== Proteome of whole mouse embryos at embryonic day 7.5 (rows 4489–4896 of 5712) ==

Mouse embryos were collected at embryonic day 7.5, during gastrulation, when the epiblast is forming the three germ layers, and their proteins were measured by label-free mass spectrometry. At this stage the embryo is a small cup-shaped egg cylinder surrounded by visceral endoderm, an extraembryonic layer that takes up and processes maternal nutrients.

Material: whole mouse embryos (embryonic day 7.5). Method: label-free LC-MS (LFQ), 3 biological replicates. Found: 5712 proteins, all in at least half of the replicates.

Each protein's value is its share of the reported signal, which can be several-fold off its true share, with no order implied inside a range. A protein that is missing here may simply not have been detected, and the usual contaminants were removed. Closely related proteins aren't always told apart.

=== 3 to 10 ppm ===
1810030O07Rik Uncharacterized protein CXorf38 homolog
5730455P16Rik Protein Njmu-R1
A430005L14Rik UPF0688 protein C1orf174 homolog
Abcb10 ATP-binding cassette sub-family B member 10, mitochondrial
Abhd10 Palmitoyl-protein thioesterase ABHD10, mitochondrial
Acsf3 Malonate--CoA ligase ACSF3, mitochondrial
Adam17 Disintegrin and metalloproteinase domain-containing protein 17
Adat2 tRNA-specific adenosine deaminase 2
Adat3 Probable inactive tRNA-specific adenosine deaminase-like protein 3
Agpat5 1-acyl-sn-glycerol-3-phosphate acyltransferase epsilon
Ahcyl2 Putative adenosylhomocysteinase 3
Ahsg Alpha-2-HS-glycoprotein
Aida Axin interactor, dorsalization-associated protein
Ak1 Adenylate kinase isoenzyme 1
Akap8l A-kinase anchor protein 8-like
Akt1s1 Proline-rich AKT1 substrate 1
Alg11 GDP-Man:Man(3)GlcNAc(2)-PP-Dol alpha-1,2-mannosyltransferase
Alg5 Dolichyl-phosphate beta-glucosyltransferase
Ammecr1l AMMECR1-like protein
Ankrd50 Ankyrin repeat domain 50
Ap1s2 AP-1 complex subunit sigma-2
Apex2 DNA-(apurinic or apyrimidinic site) endonuclease 2
Aplp2 Amyloid beta precursor like protein 2
Apoa2 Apolipoprotein A-II
Arhgef40 Rho guanine nucleotide exchange factor 40
Arrb1 Beta-arrestin-1
Asb6 Ankyrin repeat and SOCS box protein 6
Ascc1 Activating signal cointegrator 1 complex subunit 1
Atf2 Cyclic AMP-dependent transcription factor ATF-2
Atg16l1 Autophagy-related protein 16-1
Atpaf2 ATP synthase mitochondrial F1 complex assembly factor 2
Avl9 Late secretory pathway protein AVL9 homolog
B3gnt7 UDP-GlcNAc:betaGal beta-1,3-N-acetylglucosaminyltransferase 7
Banp Protein BANP
Baz2b Bromodomain adjacent to zinc finger domain protein 2B
Bcl2l1 Bcl-2-like protein 1
Bcl9 B-cell CLL/lymphoma 9 protein
Bdh1 D-beta-hydroxybutyrate dehydrogenase, mitochondrial
Bloc1s1 Biogenesis of lysosome-related organelles complex 1 subunit 1
Bphl Serine hydrolase BPHL
Brap BRCA1-associated protein
Brca1 Breast cancer type 1 susceptibility protein homolog
Brms1l Breast cancer metastasis-suppressor 1-like protein
Brwd3 Bromodomain and WD repeat-containing protein 3
Camk2d Calcium/calmodulin-dependent protein kinase type II subunit delta
Cap2 Adenylyl cyclase-associated protein 2
Casp9 Caspase-9
Ccdc127 Coiled-coil domain-containing protein 127
Ccnd1 G1/S-specific cyclin-D1
Ccnl1 Cyclin-L1
Cdan1 Codanin-1
Cdc26 Anaphase-promoting complex subunit CDC26
Cdk17 Cyclin-dependent kinase 17
Cenpk Centromere protein K
Cep120 Centrosomal protein of 120 kDa
Cep135 Centrosomal protein of 135 kDa
Cep41 Centrosomal protein of 41 kDa
Cers5 Ceramide synthase 5
Chn1 N-chimaerin
Ciao3 Cytosolic iron-sulfur assembly component 3
Cirbp Cold-inducible RNA-binding protein
Clk3 Dual specificity protein kinase CLK3
Cnpy3 Protein canopy homolog 3
Cog2 Conserved oligomeric Golgi complex subunit 2
Cog8 Conserved oligomeric Golgi complex subunit 8
Comt Catechol O-methyltransferase
Cpm Carboxypeptidase M
Crym Ketimine reductase mu-crystallin
Cst3 Cystatin-C
Ctdnep1 CTD nuclear envelope phosphatase 1
Ctdspl2 CTD small phosphatase-like protein 2
Cthrc1 Collagen triple helix repeat-containing protein 1
Ctnnal1 Alpha-catulin
Cyb5r4 Cytochrome b5 reductase 4
Cyria CYFIP-related Rac1 interactor A
Dda1 DET1- and DDB1-associated protein 1
Dhx32 Putative pre-mRNA-splicing factor ATP-dependent RNA helicase DHX32
Dipk2a Divergent protein kinase domain 2A
Dmd Dystrophin
Dnajc15 DnaJ homolog subfamily C member 15
Dock5 Dedicator of cytokinesis protein 5
Dph1 2-(3-amino-3-carboxypropyl)histidine synthase subunit 1
Dph2 2-(3-amino-3-carboxypropyl)histidine synthase subunit 2
Dph6 Diphthine--ammonia ligase
Dpysl4 Dihydropyrimidinase-related protein 4
Dus1l tRNA-dihydrouridine(16/17) synthase [NAD(P)(+)]-like
Dzip3 E3 ubiquitin-protein ligase DZIP3
Ece1 Endothelin-converting enzyme 1
Eef1akmt4-Ece2 EEF1AKMT4-ECE2 readthrough transcript protein
Ehd3 EH domain-containing protein 3
Eif4ebp1 Eukaryotic translation initiation factor 4E-binding protein 1
Ell RNA polymerase II elongation factor ELL
Eml3 Echinoderm microtubule-associated protein-like 3
Entpd6 Ectonucleoside triphosphate diphosphohydrolase 6
Epha1 Ephrin type-A receptor 1
Epn2 Epsin-2
Eps8 Epidermal growth factor receptor kinase substrate 8
Erap1 Endoplasmic reticulum aminopeptidase 1
Erbin Erbin
Exo1 Exonuclease 1
Exog Nuclease EXOG, mitochondrial
Fahd1 Oxaloacetate tautomerase FAHD1, mitochondrial
Fam76b Protein FAM76B
Fbxo28 F-box only protein 28
Fcho2 F-BAR domain only protein 2
Fcsk L-fucose kinase
Fdft1 Squalene synthase
Fgfr1 Fibroblast growth factor receptor 1
Fhip2a FHF complex subunit HOOK interacting protein 2A
Fhip2b FHF complex subunit HOOK-interacting protein 2B
Fhod1 FH1/FH2 domain-containing protein 1
Fignl2 Fidgetin-like protein 2
Flot1 Flotillin-1
Fn3krp Ketosamine-3-kinase
Foxc2 Forkhead box protein C2
Foxk2 Forkhead box protein K2
Fryl FRY like transcription coactivator
Fxyd6 FXYD domain-containing ion transport regulator 6
Gabpb2 GA-binding protein subunit beta-2
Gatb Glutamyl-tRNA(Gln) amidotransferase subunit B, mitochondrial
Ggps1 Geranylgeranyl pyrophosphate synthase
Gigyf1 GRB10-interacting GYF protein 1
Gipc2 PDZ domain-containing protein GIPC2
Gla Alpha-galactosidase A
Gli2 Zinc finger protein GLI2
Glipr2 Golgi-associated plant pathogenesis-related protein 1
Gmds GDP-mannose 4,6 dehydratase
Gne Bifunctional UDP-N-acetylglucosamine 2-epimerase/N-acetylmannosamine kinase
Golim4 Golgi integral membrane protein 4
Gpc6 Glypican-6
Gpkow G-patch domain and KOW motifs-containing protein
Gstk1 Glutathione S-transferase kappa 1
Gstt2 Glutathione S-transferase theta-2
Haus2 HAUS augmin-like complex subunit 2
Haus8 HAUS augmin-like complex subunit 8
Hccs Holocytochrome c-type synthase
Hdgfl3 Hepatoma-derived growth factor-related protein 3
Hdhd2 Haloacid dehalogenase-like hydrolase domain-containing protein 2
Hdhd5 Haloacid dehalogenase-like hydrolase domain-containing 5
Hectd4 HECT domain E3 ubiquitin protein ligase 4
Hint2 Adenosine 5'-monophosphoramidase HINT2
Hip1r Huntingtin-interacting protein 1-related protein
Hmces Abasic site processing protein HMCES
Homer1 Homer protein homolog 1
Hspa1a/Hspa1b Heat shock 70 kDa protein 1A
Hspa4l Heat shock 70 kDa protein 4L
Icmt Protein-S-isoprenylcysteine O-methyltransferase
Ift122 Intraflagellar transport protein 122 homolog
Ift172 Intraflagellar transport protein 172 homolog
Ift74 Intraflagellar transport protein 74 homolog
Ift81 Intraflagellar transport protein 81 homolog
Igkv10-96 Ig kappa chain V-V region HP 93G7
Igkv9-120 Immunoglobulin kappa chain variable 9-120
Ilvbl 2-hydroxyacyl-CoA lyase 2
Inpp5b Type II inositol 1,4,5-trisphosphate 5-phosphatase
Insr Insulin receptor
Ireb2 Iron-responsive element-binding protein 2
Irf2bpl Probable E3 ubiquitin-protein ligase IRF2BPL
Irgq Immunity-related GTPase family Q protein
Itgb5 Integrin beta-5
Itpk1 Inositol-tetrakisphosphate 1-kinase
Kank2 KN motif and ankyrin repeat domain-containing protein 2
Kat14 Cysteine-rich protein 2-binding protein
Khdc4 KH homology domain-containing protein 4
Khdrbs3 KH domain-containing, RNA-binding, signal transduction-associated protein 3
Klhl25 Kelch-like protein 25
Kng1 Kininogen-1
Krit1 Krev interaction trapped protein 1
Lamb2 Laminin subunit beta-2
Lemd3 Inner nuclear membrane protein Man1
Loxl2 Lysyl oxidase homolog 2
Lpar2 Lysophosphatidic acid receptor 2
Lrch3 DISP complex protein LRCH3
Lyplal1 Lysophospholipase-like protein 1
Mafg Transcription factor MafG
Maip1 m-AAA protease-interacting protein 1, mitochondrial
Man1a2 Mannosyl-oligosaccharide 1,2-alpha-mannosidase IB
Man2b2 Epididymis-specific alpha-mannosidase
Mastl Serine/threonine-protein kinase greatwall
Mavs Mitochondrial antiviral-signaling protein
Mcts2 Malignant T-cell-amplified sequence 2
Mecp2 Methyl-CpG-binding protein 2
Med15 Mediator of RNA polymerase II transcription subunit 15
Med27 Mediator of RNA polymerase II transcription subunit 27
Mettl2 tRNA N(3)-cytidine methyltransferase METTL2
Mettl26 Methyltransferase-like 26
Mettl6 tRNA N(3)-cytidine methyltransferase METTL6
Mfn2 Mitofusin-2
Mfsd1 Lysosomal dipeptide transporter MFSD1
Mgat2 Alpha-1,6-mannosyl-glycoprotein 2-beta-N-acetylglucosaminyltransferase
Micos13 MICOS complex subunit MIC13
Mideas Mitotic deacetylase associated SANT domain protein
Mlf2 Myeloid leukemia factor 2
Mlxip MLX-interacting protein
Mmgt1 ER membrane protein complex subunit 5
Mob2 MOB kinase activator 2
Mrm3 rRNA methyltransferase 3, mitochondrial
Mrpl17 Large ribosomal subunit protein bL17m
Mrpl27 Large ribosomal subunit protein bL27m
Mrps24 Small ribosomal subunit protein uS3m
Mrps33 Small ribosomal subunit protein mS33
Mt1 Metallothionein-1
Mtcl2 Microtubule cross-linking factor 2
Mtnd5 NADH-ubiquinone oxidoreductase chain 5
Mul1 Mitochondrial ubiquitin ligase activator of NFKB 1
Mvb12a Multivesicular body subunit 12A
Mvp Major vault protein
Myh11 Myosin-11
Myo1e Unconventional myosin-Ie
Naga Alpha-N-acetylgalactosaminidase
Natd1 Protein NATD1
Nck2 Cytoplasmic protein NCK2
Ndrg1 Protein NDRG1
Ndufaf1 Complex I intermediate-associated protein 30, mitochondrial
Nectin1 Nectin-1
Nfatc2ip NFATC2-interacting protein
Nfrkb Nuclear factor related to kappa-B-binding protein
Nfx1 Transcriptional repressor NF-X1
Nipsnap2 Protein NipSnap homolog 2
Nipsnap3b Protein NipSnap homolog 3B
Nkap NF-kappa-B-activating protein
Nktr NK-tumor recognition protein
Nmnat1 Nicotinamide/nicotinic acid mononucleotide adenylyltransferase 1
Noa1 Nitric oxide-associated protein 1
Npat Protein NPAT
Nqo2 Ribosyldihydronicotinamide dehydrogenase [quinone]
Nrde2 Nuclear exosome regulator NRDE2
Nrm Nurim
Nrp2 Neuropilin-2
Nt5dc1 5'-nucleotidase domain-containing protein 1
Nubp1 Cytosolic Fe-S cluster assembly factor NUBP1
Nubpl Iron-sulfur cluster transfer protein NUBPL
Nudt3 Diphosphoinositol polyphosphate phosphohydrolase 1
Nup42 Nucleoporin NUP42
Osbpl8 Oxysterol-binding protein-related protein 8
Pacsin3 Protein kinase C and casein kinase II substrate protein 3
Pafah2 Platelet-activating factor acetylhydrolase 2, cytoplasmic
Pank4 4'-phosphopantetheine phosphatase
Papolg Poly(A) polymerase gamma
Parva Alpha-parvin
Pbx1 Pre-B-cell leukemia transcription factor 1
Pcgf6 Polycomb group RING finger protein 6
Pde6d Retinal rod rhodopsin-sensitive cGMP 3',5'-cyclic phosphodiesterase subunit delta
Phyh Phytanoyl-CoA dioxygenase, peroxisomal
Pi4k2a Phosphatidylinositol 4-kinase type 2-alpha
Pigu GPI-anchor transamidase component PIGU
Pikfyve 1-phosphatidylinositol 3-phosphate 5-kinase
Pithd1 PITH domain-containing protein 1
Plcl2 Inactive phospholipase C-like protein 2
Plekhg3 Pleckstrin homology domain-containing family G member 3
Pms2 Mismatch repair endonuclease PMS2
Pnisr Arginine/serine-rich protein PNISR
Pnpo Pyridoxine-5'-phosphate oxidase
Poglut3 Protein O-glucosyltransferase 3
Polr3k DNA-directed RNA polymerase III subunit RPC10
Polrmt DNA-directed RNA polymerase, mitochondrial
Pop4 Ribonuclease P protein subunit p29
Ppp1r14b Protein phosphatase 1 regulatory subunit 14B
Ppp1r9b Neurabin-2
Prdm2 PR domain zinc finger protein 2
Prepl Prolyl endopeptidase-like
Prkacb cAMP-dependent protein kinase catalytic subunit beta
Proser1 Proline and serine-rich protein 1
Prxl2b Prostamide/prostaglandin F synthase
Ptcd1 Pentatricopeptide repeat-containing protein 1, mitochondrial
Ptpra Receptor-type tyrosine-protein phosphatase alpha
Ptrhd1 Putative peptidyl-tRNA hydrolase PTRHD1
Pusl1 tRNA pseudouridine synthase-like 1
Pyroxd1 Pyridine nucleotide-disulfide oxidoreductase domain-containing protein 1
Q922M7 Ashwin
Rab24 Ras-related protein Rab-24
Rab3il1 Guanine nucleotide exchange factor for Rab-3A
Rabepk Rab9 effector protein with kelch motifs
Rad51ap1 RAD51-associated protein 1
Rai1 Retinoic acid-induced protein 1
Rapgef1 CRK SH3-binding GNRP
Rasal2 RAS protein activator like 2
Rbm15b Putative RNA-binding protein 15B
Rbm33 RNA-binding protein 33
Rc3h1 Roquin-1
Rcc1l RCC1-like G exchanging factor-like protein
Rdh13 Retinol dehydrogenase 13
Recql ATP-dependent DNA helicase Q1
Reep4 Receptor expression-enhancing protein 4
Relch RAB11-binding protein RELCH
Ric8b Chaperone Ric-8B
Rictor Rapamycin-insensitive companion of mTOR
Rimoc1 RAB7A-interacting MON1-CCZ1 complex subunit 1
Rint1 RAD50-interacting protein 1
Rlim E3 ubiquitin-protein ligase RLIM
Rmdn3 Regulator of microtubule dynamics protein 3
Rmnd5a E3 ubiquitin-protein ligase RMND5A
Rnaseh2c Ribonuclease H2 subunit C
Rnf181 E3 ubiquitin-protein ligase RNF181
Rpusd4 Pseudouridylate synthase RPUSD4, mitochondrial
Rsbn1 Lysine-specific demethylase 9
Rufy1 RUN and FYVE domain-containing protein 1
Rusf1 RUS family member 1
Rwdd1 RWD domain-containing protein 1
S100a11 Protein S100-A11
Sbf1 Myotubularin-related protein 5
Sco2 Protein SCO2 homolog, mitochondrial
Scrn2 Secernin-2
Sdhaf2 Succinate dehydrogenase assembly factor 2, mitochondrial
Selenoi Ethanolaminephosphotransferase 1
Selenok Selenoprotein K
Sema4c Semaphorin-4C
Senp6 Sentrin-specific protease 6
Sepsecs O-phosphoseryl-tRNA(Sec) selenium transferase
Sfrp1 Secreted frizzled-related protein 1
Sgf29 SAGA-associated factor 29
Sh2b1 SH2B adapter protein 1
Shprh E3 ubiquitin-protein ligase SHPRH
Slbp Histone RNA hairpin-binding protein
Slc25a12 Electrogenic aspartate/glutamate antiporter SLC25A12, mitochondrial
Slc29a1 Equilibrative nucleoside transporter 1
Slc44a2 Choline transporter-like protein 2
Slc7a3 Cationic amino acid transporter 3
Slc9a6 Sodium/hydrogen exchanger 6
Slfn9 Schlafen family member 9
Slmap Sarcolemmal membrane-associated protein
Smg9 Nonsense-mediated mRNA decay factor SMG9
Smtn Smoothelin
Snupn Snurportin-1
Sorl1 Sortilin-related receptor
Spata13 Spermatogenesis-associated protein 13
Spg21 Maspardin
Sphk2 Sphingosine kinase 2
Spint1 Kunitz-type protease inhibitor 1
Spns1 Protein spinster homolog 1
Ss18l2 SS18-like protein 2
Stard10 START domain-containing protein 10
Stat1 Signal transducer and activator of transcription
Stx18 Syntaxin-18
Stxbp3 Syntaxin-binding protein 3
Stxbp4 Syntaxin-binding protein 4
Suv39h2 Histone-lysine N-methyltransferase SUV39H2
Synrg Synergin gamma
Syvn1 E3 ubiquitin-protein ligase synoviolin
Taf2 Transcription initiation factor TFIID subunit 2
Tatdn1 Deoxyribonuclease TATDN1
Tbc1d23 TBC1 domain family member 23
Tbl1xr1 F-box-like/WD repeat-containing protein TBL1XR1
Tbp/Tbpl2 TATA-box-binding protein
Tbrg1 Transforming growth factor beta regulator 1
Tcf25 Ribosome quality control complex subunit TCF25
Tent4b Terminal nucleotidyltransferase 4B
Timm10b Mitochondrial import inner membrane translocase subunit Tim10 B
Timm17b Mitochondrial import inner membrane translocase subunit Tim17-B
Timm21 Mitochondrial import inner membrane translocase subunit Tim21
Timm22 Mitochondrial import inner membrane translocase subunit Tim22
Timm29 Mitochondrial import inner membrane translocase subunit Tim29
Tle4 Transducin-like enhancer protein 4
Tmem120a Transmembrane protein 120A
Tmem131 Transmembrane protein 131
Tmem132a Transmembrane protein 132A
Tmem201 Transmembrane protein 201
Tmem256 Transmembrane protein 256
Tmem70 Transmembrane protein 70, mitochondrial
Tom1l1 TOM1-like protein 1
Tpbg Trophoblast glycoprotein
Tpmt Thiopurine S-methyltransferase
Tprkb EKC/KEOPS complex subunit Tprkb
Tpst1 Protein-tyrosine sulfotransferase 1
Traf2 TNF receptor-associated factor 2
Traf6 TNF receptor-associated factor 6
Trappc4 Trafficking protein particle complex subunit 4
Triap1 TP53-regulated inhibitor of apoptosis 1
Trip4 Activating signal cointegrator 1
Trnau1ap tRNA selenocysteine 1-associated protein 1
Tsc22d2 TSC22 domain family protein 2
Tsen15 tRNA-splicing endonuclease subunit Sen15
Tsen54 tRNA-splicing endonuclease subunit Sen54
Tspan13 Tetraspanin-13
Tstd2 Thiosulfate sulfurtransferase/rhodanese-like domain-containing protein 2
Ttc21b Tetratricopeptide repeat protein 21B
Ttc33 Tetratricopeptide repeat protein 33
Ttc9c Tetratricopeptide repeat protein 9C
Ttf1 Transcription termination factor 1
Twnk Twinkle mtDNA helicase
Txn2 Thioredoxin, mitochondrial
Ubap1 Ubiquitin-associated protein 1
Ube2q1 Ubiquitin-conjugating enzyme E2 Q1
Ubxn6 UBX domain-containing protein 6
Uggt2 UDP-glucose:glycoprotein glucosyltransferase 1
Unk RING finger protein unkempt homolog
Uri1 Unconventional prefoldin RPB5 interactor
Vcpkmt Protein N-lysine methyltransferase METTL21D
Vezf1 Vascular endothelial zinc finger 1
Vipas39 Spermatogenesis-defective protein 39 homolog
Vps39 Vam6/Vps39-like protein
Vrk2 Serine/threonine-protein kinase VRK2
Vrk3 Serine/threonine-protein kinase VRK3
Wdfy3 WD repeat and FYVE domain-containing protein 3
Wdr62 WD repeat-containing protein 62
Xpnpep3 Xaa-Pro aminopeptidase 3
Zbtb8os Protein archease
Zcrb1 Zinc finger CCHC-type and RNA-binding motif-containing protein 1
Zeb1 Zinc finger E-box-binding homeobox 1
Zfand1 AN1-type zinc finger protein 1
Zfand5 AN1-type zinc finger protein 5
Zfp36l2 mRNA decay activator protein ZFP36L2
Zfyve16 Zinc finger FYVE domain-containing protein 16
Zic3/Zic1 Zinc finger protein ZIC 3
Znf423 Zinc finger protein 423
Znf518b Zinc finger protein 518B
Znf592 Zinc finger protein 592
Znhit3 Zinc finger HIT domain-containing protein 3